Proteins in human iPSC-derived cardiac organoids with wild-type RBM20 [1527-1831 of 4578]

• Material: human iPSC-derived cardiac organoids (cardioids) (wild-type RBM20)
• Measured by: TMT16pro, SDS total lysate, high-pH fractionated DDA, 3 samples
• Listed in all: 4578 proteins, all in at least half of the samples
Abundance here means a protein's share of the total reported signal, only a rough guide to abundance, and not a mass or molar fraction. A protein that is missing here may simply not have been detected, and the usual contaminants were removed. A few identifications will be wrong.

Rank,Gene,Protein name,Abundance (ppm)
1527,PBDC1,Protein PBDC1,110
1528,VCAM1,Vascular cell adhesion protein 1,110
1529,STAT1,Signal transducer and activator of transcription 1-alpha/beta,110
1530,DDX3Y,ATP-dependent RNA helicase DDX3Y,110
1531,PRRC1,Protein PRRC1,110
1532,STX4,Syntaxin-4,110
1533,STK26,Serine/threonine-protein kinase 26,110
1534,NPR3,Atrial natriuretic peptide receptor 3,110
1535,RPL36,Large ribosomal subunit protein eL36,110
1536,TARS1,"Threonine--tRNA ligase 1, cytoplasmic",110
1537,ITGA2,Integrin alpha-2,110
1538,PSME1,Proteasome activator complex subunit 1,110
1539,SURF4,Surfeit locus protein 4,110
1540,PDP1,"[Pyruvate dehydrogenase [acetyl-transferring]]-phosphatase 1, mitochondrial",110
1541,GOT1,"Aspartate aminotransferase, cytoplasmic",110
1542,PPP3CA,Protein phosphatase 3 catalytic subunit alpha,110
1543,MRPS15,Small ribosomal subunit protein uS15m,110
1544,NDUFC2,NADH dehydrogenase [ubiquinone] 1 subunit C2,100
1545,MYH3,Myosin-3,100
1546,THOC3,THO complex subunit 3,100
1547,AHCTF1,Protein ELYS,100
1548,TMEM214,Transmembrane protein 214,100
1549,MAP7D1,MAP7 domain-containing protein 1,100
1550,QSOX1,Sulfhydryl oxidase 1,100
1551,MRPL15,Large ribosomal subunit protein uL15m,100
1552,PLAA,Phospholipase A-2-activating protein,100
1553,PSMB5,Proteasome subunit beta type-5,100
1554,DPM1,Dolichol-phosphate mannosyltransferase subunit 1,100
1555,RRP1B,Ribosomal RNA processing protein 1 homolog B,100
1556,TMED4,Transmembrane emp24 domain-containing protein 4,100
1557,RNMT,mRNA cap guanine-N(7) methyltransferase,100
1558,UQCR10,Cytochrome b-c1 complex subunit 9,100
1559,HEATR1,HEAT repeat-containing protein 1,100
1560,BOP1,Ribosome biogenesis protein BOP1,100
1561,ETF1,Eukaryotic peptide chain release factor subunit 1,100
1562,DAD1,Dolichyl-diphosphooligosaccharide--protein glycosyltransferase subunit DAD1,100
1563,DIPK2A,Divergent protein kinase domain 2A,100
1564,ADNP,Activity-dependent neuroprotector homeobox protein,100
1565,MICU1,"Calcium uptake protein 1, mitochondrial",100
1566,NSUN2,RNA cytosine C(5)-methyltransferase NSUN2,100
1567,SAMHD1,Deoxynucleoside triphosphate triphosphohydrolase SAMHD1,100
1568,MGAT2,"Alpha-1,6-mannosyl-glycoprotein 2-beta-N-acetylglucosaminyltransferase",100
1569,ZC3H11A,Zinc finger CCCH domain-containing protein 11A,100
1570,FMR1,Fragile X messenger ribonucleoprotein 1,100
1571,MRPL1,Large ribosomal subunit protein uL1m,100
1572,FKBP7,Peptidyl-prolyl cis-trans isomerase FKBP7,100
1573,IQGAP2,Ras GTPase-activating-like protein IQGAP2,100
1574,BAX,Apoptosis regulator BAX,100
1575,HNRNPLL,Heterogeneous nuclear ribonucleoprotein L-like,100
1576,KDELR1,ER lumen protein-retaining receptor 1,100
1577,TPP2,Tripeptidyl-peptidase 2,100
1578,ANO10,Anoctamin-10,100
1579,XRN2,5'-3' exoribonuclease 2,100
1580,RPL37,Large ribosomal subunit protein eL37,100
1581,MRPS22,Small ribosomal subunit protein mS22,100
1582,MOB4,MOB-like protein phocein,100
1583,RPSA,Small ribosomal subunit protein uS2,100
1584,TMED1,Transmembrane emp24 domain-containing protein 1,100
1585,CCDC127,Coiled-coil domain-containing protein 127,100
1586,AKT1,RAC-alpha serine/threonine-protein kinase,100
1587,GLS,"Glutaminase kidney isoform, mitochondrial",100
1588,AUH,"Methylglutaconyl-CoA hydratase, mitochondrial",100
1589,BCKDHA,"2-oxoisovalerate dehydrogenase subunit alpha, mitochondrial",100
1590,GTPBP4,GTP-binding protein 4,100
1591,STRAP,Serine-threonine kinase receptor-associated protein,100
1592,ARHGAP18,Rho GTPase-activating protein 18,100
1593,MSH6,DNA mismatch repair protein Msh6,100
1594,GBE1,"1,4-alpha-glucan-branching enzyme",100
1595,GHITM,Growth hormone-inducible transmembrane protein,100
1596,IMPA1,Inositol monophosphatase 1,100
1597,NMNAT1,Nicotinamide/nicotinic acid mononucleotide adenylyltransferase 1,100
1598,CDH11,Cadherin-11,99
1599,STK39,STE20/SPS1-related proline-alanine-rich protein kinase,99
1600,GNAO1,Guanine nucleotide-binding protein G(o) subunit alpha,99
1601,DOCK1,Dedicator of cytokinesis protein 1,99
1602,ENDOD1,Endonuclease domain-containing 1 protein,99
1603,AASS,"Alpha-aminoadipic semialdehyde synthase, mitochondrial",99
1604,MCU,"Calcium uniporter protein, mitochondrial",99
1605,ATRX,Transcriptional regulator ATRX,99
1606,NDUFAF4,NADH dehydrogenase [ubiquinone] 1 alpha subcomplex assembly factor 4,99
1607,GORASP2,Golgi reassembly-stacking protein 2,99
1608,NELFB,Negative elongation factor B,99
1609,PPP5C,Serine/threonine-protein phosphatase 5,98
1610,CRYAB,Alpha-crystallin B chain,98
1611,TWF1,Twinfilin-1,98
1612,ANK2,Ankyrin-2,98
1613,H2AC21,Histone H2A type 2-B,98
1614,CCDC141,Coiled-coil domain-containing protein 141,98
1615,U2AF1,Splicing factor U2AF 35 kDa subunit,97
1616,CLASP1,CLIP-associating protein 1,97
1617,CCDC86,Coiled-coil domain-containing protein 86,97
1618,APOL2,Apolipoprotein L2,97
1619,MRPS9,Small ribosomal subunit protein uS9m,97
1620,QDPR,Dihydropteridine reductase,97
1621,SNX1,Sorting nexin-1,97
1622,ELMOD2,ELMO domain-containing protein 2,97
1623,TRIOBP,TRIO and F-actin-binding protein,97
1624,TRMT10C,tRNA methyltransferase 10 homolog C,97
1625,TBC1D15,TBC1 domain family member 15,97
1626,PLAT,Tissue-type plasminogen activator,96
1627,MYLK3,Myosin light chain kinase 3,96
1628,KHDRBS1,"KH domain-containing, RNA-binding, signal transduction-associated protein 1",96
1629,YWHAQ,14-3-3 protein theta,96
1630,COTL1,Coactosin-like protein,96
1631,FILIP1,Filamin-A-interacting protein 1,96
1632,GNB4,Guanine nucleotide-binding protein subunit beta-4,96
1633,PC,"Pyruvate carboxylase, mitochondrial",96
1634,GOLM2,Protein GOLM2,96
1635,DDX42,ATP-dependent RNA helicase DDX42,96
1636,CTPS1,CTP synthase 1,96
1637,CCDC88A,Girdin,95
1638,HMGCL,"Hydroxymethylglutaryl-CoA lyase, mitochondrial",95
1639,RAD23B,UV excision repair protein RAD23 homolog B,95
1640,HCCS,Holocytochrome c-type synthase,95
1641,SLC12A4,Solute carrier family 12 member 4,95
1642,THOC5,THO complex subunit 5,95
1643,EHD3,EH domain-containing protein 3,95
1644,WARS1,"Tryptophan--tRNA ligase, cytoplasmic",95
1645,NT5DC2,5'-nucleotidase domain-containing protein 2,95
1646,CTNND2,Catenin delta-2,94
1647,MCM6,DNA replication licensing factor MCM6,94
1648,FAF1,FAS-associated factor 1,94
1649,USE1,Vesicle transport protein USE1,94
1650,PPP1R7,Protein phosphatase 1 regulatory subunit 7,94
1651,SH3BP1,SH3 domain-binding protein 1,94
1652,OTUB1,Ubiquitin thioesterase OTUB1,94
1653,PLD1,Phospholipase D1,94
1654,CPXM1,Probable carboxypeptidase X1,94
1655,VASP,Vasodilator-stimulated phosphoprotein,94
1656,POLR3A,DNA-directed RNA polymerase III subunit RPC1,94
1657,TXLNA,Alpha-taxilin,94
1658,KDSR,3-ketodihydrosphingosine reductase,94
1659,RAC1,Ras-related C3 botulinum toxin substrate 1,93
1660,NAALADL2,Inactive N-acetylated-alpha-linked acidic dipeptidase-like protein 2,93
1661,KIDINS220,Kinase D-interacting substrate of 220 kDa,93
1662,ACOX1,Peroxisomal acyl-coenzyme A oxidase 1,93
1663,TXNRD1,"Thioredoxin reductase 1, cytoplasmic",93
1664,SPART,Spartin,93
1665,STX7,Syntaxin-7,93
1666,SYNPO2,Synaptopodin-2,93
1667,PABPN1,Polyadenylate-binding protein 2,93
1668,THEM6,Protein THEM6,93
1669,ZRANB2,Zinc finger Ran-binding domain-containing protein 2,93
1670,GSTP1,Glutathione S-transferase P,93
1671,SDF4,45 kDa calcium-binding protein,93
1672,MRPL11,Large ribosomal subunit protein uL11m,93
1673,TFIP11,Tuftelin-interacting protein 11,92
1674,TMX3,Protein disulfide-isomerase TMX3,92
1675,STAT5B,Signal transducer and activator of transcription 5B,92
1676,YTHDC1,YTH domain-containing protein 1,92
1677,CNDP2,Cytosolic non-specific dipeptidase,92
1678,CHTOP,Chromatin target of PRMT1 protein,92
1679,TSN,Translin,92
1680,XXYLT1,Xyloside xylosyltransferase 1,92
1681,RPS6KA3,Ribosomal protein S6 kinase alpha-3,92
1682,EIF2B2,Translation initiation factor eIF2B subunit beta,92
1683,RCN2,Reticulocalbin-2,92
1684,ELP2,Elongator complex protein 2,92
1685,CHD2,Chromodomain-helicase-DNA-binding protein 2,91
1686,LAMC3,Laminin subunit gamma-3,91
1687,COIL,Coilin,91
1688,GSR,"Glutathione reductase, mitochondrial",91
1689,VSTM2L,V-set and transmembrane domain-containing protein 2-like protein,91
1690,STK10,Serine/threonine-protein kinase 10,91
1691,ENPP1,Ectonucleotide pyrophosphatase/phosphodiesterase family member 1,91
1692,AP2S1,AP-2 complex subunit sigma,91
1693,ALG2,"Alpha-1,3/1,6-mannosyltransferase ALG2",91
1694,GIMAP4,GTPase IMAP family member 4,91
1695,HMG20A,High mobility group protein 20A,91
1696,MAP2K6,Dual specificity mitogen-activated protein kinase kinase 6,91
1697,MMUT,"Methylmalonyl-CoA mutase, mitochondrial",91
1698,NDUFA4,Cytochrome c oxidase subunit NDUFA4,91
1699,MAGT1,Dolichyl-diphosphooligosaccharide--protein glycosyltransferase subunit MAGT1,90
1700,PPCS,Phosphopantothenate--cysteine ligase,90
1701,EIF5A,Eukaryotic translation initiation factor 5A-1,90
1702,MLYCD,"Malonyl-CoA decarboxylase, mitochondrial",90
1703,ATL2,Atlastin-2,90
1704,ADAM17,Disintegrin and metalloproteinase domain-containing protein 17,90
1705,SFRP1,Secreted frizzled-related protein 1,90
1706,DSTN,Destrin,90
1707,KANK2,KN motif and ankyrin repeat domain-containing protein 2,90
1708,SERPINB6,Serpin B6,90
1709,CAPZA2,F-actin-capping protein subunit alpha-2,90
1710,MAPKAPK2,MAP kinase-activated protein kinase 2,90
1711,CTBP2,C-terminal-binding protein 2,90
1712,CNPY3,Protein canopy homolog 3,90
1713,POFUT1,GDP-fucose protein O-fucosyltransferase 1,90
1714,RTL1,Retrotransposon-like protein 1,90
1715,ESYT2,Extended synaptotagmin-2,89
1716,MYO1D,Unconventional myosin-Id,89
1717,RAP1GDS1,Rap1 GTPase-GDP dissociation stimulator 1,89
1718,WDR3,WD repeat-containing protein 3,89
1719,KCTD12,BTB/POZ domain-containing protein KCTD12,89
1720,GRSF1,G-rich sequence factor 1,89
1721,HS2ST1,Heparan sulfate 2-O-sulfotransferase 1,89
1722,COL21A1,Collagen alpha-1(XXI) chain,89
1723,DDX41,Probable ATP-dependent RNA helicase DDX41,89
1724,PITRM1,"Presequence protease, mitochondrial",89
1725,SMS,Spermine synthase,88
1726,APOBEC2,C->U-editing enzyme APOBEC-2,88
1727,THSD4,Thrombospondin type-1 domain-containing protein 4,88
1728,NUDT4,Diphosphoinositol polyphosphate phosphohydrolase 2,88
1729,INF2,Inverted formin-2,88
1730,FUS,RNA-binding protein FUS,88
1731,NOC2L,Nucleolar complex protein 2 homolog,88
1732,PPAN,Suppressor of SWI4 1 homolog,88
1733,PCNA,Proliferating cell nuclear antigen,88
1734,VAPA,Vesicle-associated membrane protein-associated protein A,88
1735,MAP1S,Microtubule-associated protein 1S,88
1736,KIN,DNA/RNA-binding protein KIN17,88
1737,NME2,Nucleoside diphosphate kinase B,88
1738,AIMP1,Aminoacyl tRNA synthase complex-interacting multifunctional protein 1,88
1739,PDCD6,Programmed cell death protein 6,88
1740,ZNF638,Zinc finger protein 638,88
1741,APP,Amyloid-beta precursor protein,88
1742,RRP36,Ribosomal RNA processing protein 36 homolog,87
1743,PUF60,Poly(U)-binding-splicing factor PUF60,87
1744,POGLUT3,Protein O-glucosyltransferase 3,87
1745,WRNIP1,ATPase WRNIP1,87
1746,S100A13,Protein S100-A13,87
1747,WFS1,Wolframin,87
1748,COL4A1,Collagen alpha-1(IV) chain,87
1749,MRPS5,Small ribosomal subunit protein uS5m,87
1750,SRC,Proto-oncogene tyrosine-protein kinase Src,87
1751,PLVAP,Plasmalemma vesicle-associated protein,87
1752,RALB,Ras-related protein Ral-B,87
1753,NUP155,Nuclear pore complex protein Nup155,87
1754,CPOX,"Oxygen-dependent coproporphyrinogen-III oxidase, mitochondrial",87
1755,ITGA11,Integrin alpha-11,87
1756,FIP1L1,Pre-mRNA 3'-end-processing factor FIP1,86
1757,ARVCF,Splicing regulator ARVCF,86
1758,RABL6,Rab-like protein 6,86
1759,NUP153,Nuclear pore complex protein Nup153,86
1760,FZD2,Frizzled-2,86
1761,RPF2,Ribosome production factor 2 homolog,86
1762,CEMIP2,Cell surface hyaluronidase CEMIP2,86
1763,GOLPH3,Golgi phosphoprotein 3,86
1764,SRPRA,Signal recognition particle receptor subunit alpha,86
1765,TRNT1,"CCA tRNA nucleotidyltransferase 1, mitochondrial",86
1766,EMD,Emerin,86
1767,SEC16A,Protein transport protein Sec16A,86
1768,PRKRA,Interferon-inducible double-stranded RNA-dependent protein kinase activator A,86
1769,F13A1,Coagulation factor XIII A chain,86
1770,GPX7,Glutathione peroxidase 7,86
1771,PRPF31,U4/U6 small nuclear ribonucleoprotein Prp31,86
1772,CHPF,Chondroitin sulfate synthase 2,86
1773,MPP2,MAGUK p55 subfamily member 2,86
1774,COL15A1,Collagen alpha-1(XV) chain,86
1775,SKIC3,Superkiller complex protein 3,86
1776,RBM28,RNA-binding protein 28,86
1777,COL5A2,Collagen alpha-2(V) chain,85
1778,PRDX3,"Thioredoxin-dependent peroxide reductase, mitochondrial",85
1779,TMEM119,Transmembrane protein 119,85
1780,ASPN,Asporin,85
1781,MAOA,Amine oxidase [flavin-containing] A,85
1782,MMRN2,Multimerin-2,85
1783,USP14,Ubiquitin carboxyl-terminal hydrolase 14,85
1784,DOCK7,Dedicator of cytokinesis protein 7,85
1785,SPAG9,C-Jun-amino-terminal kinase-interacting protein 4,85
1786,POLR2C,DNA-directed RNA polymerase II subunit RPB3,85
1787,VPS18,Vacuolar protein sorting-associated protein 18 homolog,85
1788,ABAT,"4-aminobutyrate aminotransferase, mitochondrial",85
1789,LANCL1,Glutathione S-transferase LANCL1,85
1790,DHODH,"Dihydroorotate dehydrogenase (quinone), mitochondrial",85
1791,TM7SF2,Delta(14)-sterol reductase TM7SF2,85
1792,CGN,Cingulin,85
1793,SULF1,Extracellular sulfatase Sulf-1,85
1794,TCIRG1,V-type proton ATPase 116 kDa subunit a 3,84
1795,MYO1E,Unconventional myosin-Ie,84
1796,ISOC1,Isochorismatase domain-containing protein 1,84
1797,PODXL,Podocalyxin,84
1798,CLIC1,Chloride intracellular channel protein 1,84
1799,SLIT2,Slit homolog 2 protein,84
1800,SORBS1,Sorbin and SH3 domain-containing protein 1,84
1801,TIMM29,Mitochondrial import inner membrane translocase subunit Tim29,84
1802,ARF4,ADP-ribosylation factor 4,84
1803,CLPX,"ATP-dependent clpX-like chaperone, mitochondrial",84
1804,CLUH,Clustered mitochondria protein homolog,84
1805,VPS36,Vacuolar protein-sorting-associated protein 36,84
1806,SRPX2,Sushi repeat-containing protein SRPX2,84
1807,PRKAG1,5'-AMP-activated protein kinase subunit gamma-1,84
1808,H3-3A,Histone H3.3,83
1809,MRPL19,Large ribosomal subunit protein bL19m,83
1810,XPC,DNA repair protein complementing XP-C cells,83
1811,RBM8A,RNA-binding protein 8A,83
1812,OPA3,Optic atrophy 3 protein,83
1813,TMEM30A,Cell cycle control protein 50A,83
1814,BPTF,Nucleosome-remodeling factor subunit BPTF,83
1815,ACBD3,Golgi resident protein GCP60,83
1816,KRAS,GTPase KRas,83
1817,EIF4A2,Eukaryotic initiation factor 4A-II,83
1818,PELP1,"Proline-, glutamic acid- and leucine-rich protein 1",83
1819,ITGA3,Integrin alpha-3,82
1820,FSTL1,Follistatin-related protein 1,82
1821,ISYNA1,Inositol-3-phosphate synthase 1,82
1822,MFN1,Mitofusin-1,82
1823,GNL3,Guanine nucleotide-binding protein-like 3,82
1824,ADCY5,Adenylate cyclase type 5,82
1825,RAB8B,Ras-related protein Rab-8B,82
1826,EIF4E,Eukaryotic translation initiation factor 4E,82
1827,UGGT2,UDP-glucose:glycoprotein glucosyltransferase 2,82
1828,PPP2R5D,Serine/threonine-protein phosphatase 2A 56 kDa regulatory subunit delta isoform,82
1829,PTPRD,Receptor-type tyrosine-protein phosphatase delta,82
1830,PTRH2,"Peptidyl-tRNA hydrolase 2, mitochondrial",82
1831,DYNC1I2,Cytoplasmic dynein 1 intermediate chain 2,82